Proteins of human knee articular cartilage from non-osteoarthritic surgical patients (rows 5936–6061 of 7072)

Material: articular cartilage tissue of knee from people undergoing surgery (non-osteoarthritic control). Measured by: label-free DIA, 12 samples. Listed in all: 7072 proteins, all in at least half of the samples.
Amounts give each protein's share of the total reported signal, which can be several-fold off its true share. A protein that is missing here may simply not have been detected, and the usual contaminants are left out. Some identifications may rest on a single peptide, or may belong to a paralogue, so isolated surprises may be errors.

Bifunctional polynucleotide phosphatase/kinase (PNKP) [Q96T60]: 4 ppm; Dedicator of cytokinesis protein 6 (DOCK6) [Q96HP0]: 4 ppm; Protein LSM14 homolog A (LSM14A) [Q8ND56]: 4 ppm; Hydroxymethylglutaryl-CoA synthase, cytoplasmic (HMGCS1) [Q01581]: 4 ppm; Arginyl-tRNA--protein transferase 1 (ATE1) [O95260]: 3.9 ppm; Protein phosphatase 1 regulatory subunit 14B (PPP1R14B) [Q96C90]: 3.9 ppm; E3 ubiquitin-protein ligase LRSAM1 (LRSAM1) [Q6UWE0]: 3.9 ppm; Proton-coupled zinc antiporter SLC30A1 (SLC30A1) [Q9Y6M5]: 3.9 ppm; Tripartite motif-containing protein 3 (TRIM3) [O75382]: 3.9 ppm; Phosphatidylserine synthase 2 (PTDSS2) [Q9BVG9]: 3.9 ppm; Palmitoyltransferase ZDHHC17 (ZDHHC17) [Q8IUH5]: 3.9 ppm; Complex III assembly factor LYRM7 (LYRM7) [Q5U5X0]: 3.9 ppm; Insulin-like growth factor-binding protein 3 receptor (TMEM219) [Q86XT9]: 3.9 ppm; Dol-P-Man:Man(5)GlcNAc(2)-PP-Dol alpha-1,3-mannosyltransferase (ALG3) [Q92685]: 3.9 ppm; Dihydroxyacetone phosphate acyltransferase (GNPAT) [O15228]: 3.9 ppm; Very large A-kinase anchor protein (CRYBG3) [Q68DQ2]: 3.9 ppm; Mini-chromosome maintenance complex-binding protein (MCMBP) [Q9BTE3]: 3.9 ppm; Vesicle transport through interaction with t-SNAREs homolog 1A (VTI1A) [Q96AJ9]: 3.9 ppm; ATP-dependent RNA helicase DDX39A (DDX39A) [O00148]: 3.9 ppm; Intron Large complex component GCFC2 (GCFC2) [P16383]: 3.9 ppm; Rhotekin (RTKN) [Q9BST9]: 3.9 ppm; Polypeptide N-acetylgalactosaminyltransferase 11 (GALNT11) [Q8NCW6]: 3.9 ppm; Ribosome biogenesis protein BMS1 homolog (BMS1) [Q14692]: 3.9 ppm; Interleukin-1 receptor-associated kinase 3 (IRAK3) [Q9Y616]: 3.9 ppm; DNA polymerase delta subunit 2 (POLD2) [P49005]: 3.9 ppm.
Casein kinase I isoform gamma-3 (CSNK1G3) [Q9Y6M4]: 3.9 ppm; KN motif and ankyrin repeat domain-containing protein 3 (KANK3) [Q6NY19]: 3.9 ppm; 5'-3' exoribonuclease 1 (XRN1) [Q8IZH2]: 3.9 ppm; U3 small nucleolar RNA-associated protein 15 homolog (UTP15) [Q8TED0]: 3.9 ppm; Tetratricopeptide repeat protein 27 (TTC27) [Q6P3X3]: 3.9 ppm; Lysyl oxidase homolog 1 (LOXL1) [Q08397]: 3.9 ppm; UPF0415 protein C7orf25 (C7orf25) [Q9BPX7]: 3.9 ppm; Centrosomal protein of 41 kDa (CEP41) [Q9BYV8]: 3.9 ppm; Oxysterol-binding protein-related protein 3 (OSBPL3) [Q9H4L5]: 3.9 ppm; Alanine--tRNA ligase, mitochondrial (AARS2) [Q5JTZ9]: 3.8 ppm; Anaphase-promoting complex subunit 5 (ANAPC5) [Q9UJX4]: 3.8 ppm; Retrotransposon Gag-like protein 8C (RTL8C) [A6ZKI3]: 3.8 ppm; TRPM8 channel-associated factor 2 (TCAF2) [A6NFQ2]: 3.8 ppm; Nuclear cap-binding protein subunit 3 (NCBP3) [Q53F19]: 3.8 ppm; DNA repair endonuclease XPF (ERCC4) [Q92889]: 3.8 ppm; Small ribosomal subunit protein uS10m (MRPS10) [P82664]: 3.8 ppm; Helicase MOV-10 (MOV10) [Q9HCE1]: 3.8 ppm; Acyl-CoA dehydrogenase family member 10 (ACAD10) [Q6JQN1]: 3.8 ppm; Mannan-binding lectin serine protease 2 (MASP2) [O00187]: 3.8 ppm; Mitogen-activated protein kinase kinase kinase 7 (MAP3K7) [O43318]: 3.8 ppm; AKT-interacting protein (AKTIP) [Q9H8T0]: 3.8 ppm; Mitochondrial inner membrane m-AAA protease component paraplegin (SPG7) [Q9UQ90]: 3.8 ppm; Calcineurin B homologous protein 1 (CHP1) [Q99653]: 3.8 ppm; Cytochrome P450 2U1 (CYP2U1) [Q7Z449]: 3.8 ppm; Chondroitin sulfate synthase 3 (CHSY3) [Q70JA7]: 3.8 ppm.
Pericentriolar material 1 protein (PCM1) [Q15154]: 3.8 ppm; Ubiquitin-associated domain-containing protein 2 (UBAC2) [Q8NBM4]: 3.8 ppm; D-aminoacyl-tRNA deacylase 2 (DTD2) [Q96FN9]: 3.8 ppm; Charged multivesicular body protein 7 (CHMP7) [Q8WUX9]: 3.8 ppm; Noggin (NOG) [Q13253]: 3.8 ppm; LIX1-like protein (LIX1L) [Q8IVB5]: 3.8 ppm; RING finger protein unkempt homolog (UNK) [Q9C0B0]: 3.8 ppm; Cullin-7 (CUL7) [Q14999]: 3.8 ppm; Intraflagellar transport protein 74 homolog (IFT74) [Q96LB3]: 3.8 ppm; Liprin-alpha-1 (PPFIA1) [Q13136]: 3.8 ppm; Monoacylglycerol lipase ABHD6 (ABHD6) [Q9BV23]: 3.8 ppm; Rho GTPase-activating protein 42 (ARHGAP42) [A6NI28]: 3.8 ppm; Solute carrier organic anion transporter family member 2B1 (SLCO2B1) [O94956]: 3.8 ppm; Cerebral cavernous malformations 2 protein (CCM2) [Q9BSQ5]: 3.8 ppm; RNA polymerase II-associated protein 1 (RPAP1) [Q9BWH6]: 3.8 ppm; CDK-activating kinase assembly factor MAT1 (MNAT1) [P51948]: 3.8 ppm; ATPase family gene 2 protein homolog B (AFG2B) [Q9BVQ7]: 3.8 ppm; Protein RRP5 homolog (PDCD11) [Q14690]: 3.8 ppm; Kinesin light chain 2 (KLC2) [Q9H0B6]: 3.8 ppm; Forkhead box protein O1 (FOXO1) [Q12778]: 3.8 ppm; Solute carrier family 35 member B1 (SLC35B1) [P78383]: 3.8 ppm; WD repeat-containing protein 70 (WDR70) [Q9NW82]: 3.8 ppm; Protein misato homolog 1 (MSTO1) [Q9BUK6]: 3.8 ppm; Coiled-coil and C2 domain-containing protein 1A (CC2D1A) [Q6P1N0]: 3.8 ppm; Tetratricopeptide repeat protein 13 (TTC13) [Q8NBP0]: 3.7 ppm.
Filamin A-interacting protein 1-like (FILIP1L) [Q4L180]: 3.7 ppm; Calcium/calmodulin-dependent protein kinase kinase 2 (CAMKK2) [Q96RR4]: 3.7 ppm; Inactive N-acetylated-alpha-linked acidic dipeptidase-like protein 2 (NAALADL2) [Q58DX5]: 3.7 ppm; Phosphopantothenoylcysteine decarboxylase (PPCDC) [Q96CD2]: 3.7 ppm; Opioid growth factor receptor-like protein 1 (OGFRL1) [Q5TC84]: 3.7 ppm; Tyrosine-protein kinase ZAP-70 (ZAP70) [P43403]: 3.7 ppm; UDP-N-acetylglucosamine transporter (SLC35A3) [Q9Y2D2]: 3.7 ppm; ATP synthase mitochondrial F1 complex assembly factor 2 (ATPAF2) [Q8N5M1]: 3.7 ppm; CWF19-like protein 1 (CWF19L1) [Q69YN2]: 3.7 ppm; Ral GTPase-activating protein subunit alpha-2 (RALGAPA2) [Q2PPJ7]: 3.7 ppm; Striatin-interacting protein 1 (STRIP1) [Q5VSL9]: 3.7 ppm; Dedicator of cytokinesis protein 4 (DOCK4) [Q8N1I0]: 3.7 ppm; Butyrophilin subfamily 2 member A1 (BTN2A1) [Q7KYR7]: 3.7 ppm; Three-prime repair exonuclease 1 (TREX1) [Q9NSU2]: 3.7 ppm; RAC-gamma serine/threonine-protein kinase (AKT3) [Q9Y243]: 3.7 ppm; Kell blood group glycoprotein (KEL) [P23276]: 3.7 ppm; Intracellular hyaluronan-binding protein 4 (HABP4) [Q5JVS0]: 3.7 ppm; Guanine nucleotide-binding protein subunit alpha-14 (GNA14) [O95837]: 3.7 ppm; SWI/SNF-related matrix-associated actin-dependent regulator of chromatin subfamily A containing DEAD/H box 1 (SMARCAD1) [Q9H4L7]: 3.7 ppm; Maestro heat-like repeat-containing protein family member 1 (MROH1) [Q8NDA8]: 3.7 ppm; Regulation of nuclear pre-mRNA domain-containing protein 2 (RPRD2) [Q5VT52]: 3.7 ppm; Immunoglobulin lambda variable 3-1 (IGLV3-1) [P01715]: 3.7 ppm; Mitochondrial calcium uniporter regulator 1 (MCUR1) [Q96AQ8]: 3.7 ppm; Cyclin-dependent kinase 7 (CDK7) [P50613]: 3.7 ppm; Transcription factor EB (TFEB) [P19484]: 3.7 ppm.
Thyroid receptor-interacting protein 11 (TRIP11) [Q15643]: 3.7 ppm; Histone-lysine N-methyltransferase SETMAR (SETMAR) [Q53H47]: 3.7 ppm; Protein virilizer homolog (VIRMA) [Q69YN4]: 3.7 ppm; Phospholipid-transporting ATPase ID (ATP8B2) [P98198]: 3.7 ppm; Zinc finger and BTB domain-containing protein 20 (ZBTB20) [Q9HC78]: 3.7 ppm; Mediator of RNA polymerase II transcription subunit 30 (MED30) [Q96HR3]: 3.7 ppm; U3 small nucleolar ribonucleoprotein protein IMP3 (IMP3) [Q9NV31]: 3.6 ppm; Transcriptional regulator ATRX (ATRX) [P46100]: 3.6 ppm; TRAF3-interacting protein 1 (TRAF3IP1) [Q8TDR0]: 3.6 ppm; Kinetochore-associated protein NSL1 homolog (NSL1) [Q96IY1]: 3.6 ppm; Fas apoptotic inhibitory molecule 1 (FAIM) [Q9NVQ4]: 3.6 ppm; DNA topoisomerase 3-beta-1 (TOP3B) [O95985]: 3.6 ppm; Pre-mRNA-processing factor 39 (PRPF39) [Q86UA1]: 3.6 ppm; Guanine nucleotide-binding protein subunit beta-5 (GNB5) [O14775]: 3.6 ppm; Protein ELYS (AHCTF1) [Q8WYP5]: 3.6 ppm; BLOC-1-related complex subunit 5 (BORCS5) [Q969J3]: 3.6 ppm; Inhibin beta A chain (INHBA) [P08476]: 3.6 ppm; eEF1A lysine and N-terminal methyltransferase (METTL13) [Q8N6R0]: 3.6 ppm; Transmembrane and ubiquitin-like domain-containing protein 1 (TMUB1) [Q9BVT8]: 3.6 ppm; MRG/MORF4L-binding protein (MRGBP) [Q9NV56]: 3.6 ppm; Cilia- and flagella-associated protein 298 (CFAP298) [P57076]: 3.6 ppm; Ganglioside-induced differentiation-associated protein 1 (GDAP1) [Q8TB36]: 3.6 ppm; RWD domain-containing protein 4 (RWDD4) [Q6NW29]: 3.6 ppm; Nuclear envelope pore membrane protein POM 121C (POM121C) [A8CG34]: 3.6 ppm; Vam6/Vps39-like protein (VPS39) [Q96JC1]: 3.6 ppm.
CXADR-like membrane protein (CLMP) [Q9H6B4]: 3.6 ppm.